## CD2BP2, CD2 cytoplasmic tail binding protein 2, Chlorocebus sabaeus

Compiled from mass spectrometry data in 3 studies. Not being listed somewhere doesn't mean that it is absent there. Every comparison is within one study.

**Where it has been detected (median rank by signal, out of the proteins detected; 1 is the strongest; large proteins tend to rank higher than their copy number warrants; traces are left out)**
- Vero E6 cells	rank 1700 of 6100 (1 study)
- Vero E6 cells (Chlorocebus sabaeus with Severe acute respiratory syndrome coronavirus 2)	rank 1700 of 5300 (2 studies, 1500 to 1800)
- COS-7 cells	rank 2300 of 7900 (1 study)